## Staphylococcus aureus ychF – Ribosome-binding ATPase YchF

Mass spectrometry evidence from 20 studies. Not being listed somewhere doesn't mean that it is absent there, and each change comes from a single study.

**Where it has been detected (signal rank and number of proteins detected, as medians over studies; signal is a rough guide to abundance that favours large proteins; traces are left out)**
- cultured cells; #290 of 1300 (18 studies, middle half 230 to 350)

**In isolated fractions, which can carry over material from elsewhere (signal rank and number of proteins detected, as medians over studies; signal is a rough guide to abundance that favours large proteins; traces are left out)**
- cultured cells, cytoplasm; #150 of 730 (1 study)
- cultured cells, cell surface; #150 of 750 (1 study)

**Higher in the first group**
- monensin-resistant mutant 3 vs susceptible parent strain, in Staphylococcus aureus USA300 JE2 strains grown in Mueller-Hinton broth: 1.6x (n=2)
- monensin-resistant mutant 4 vs susceptible parent strain, in Staphylococcus aureus USA300 JE2 strains grown in Mueller-Hinton broth: 1.3x (n=2)
- 6 µM L15 (5 h) vs DMSO, in Staphylococcus aureus USA300 Lac (JE2) cells: 2x (n=4)

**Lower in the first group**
- A549 cell infection environment vs TSB medium, in ciprofloxacin-resistant Staphylococcus aureus (strain NCTC 8325 background): 1.5x (n=3)
- 6 h vs 3 h of growth, in secreted proteins from Staphylococcus aureus USA300 LAC cultures grown in TSB: 7.3x (n=4)
- 16 h vs 3 h of growth, in secreted proteins from Staphylococcus aureus USA300 LAC cultures grown in TSB: 4.3x (n=4)

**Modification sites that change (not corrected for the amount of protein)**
- S81 phosphorylation (Q2G115): stp deletion vs wild type, in Staphylococcus aureus cultures exposed to acidic DMEM: 4.4x lower (n=4)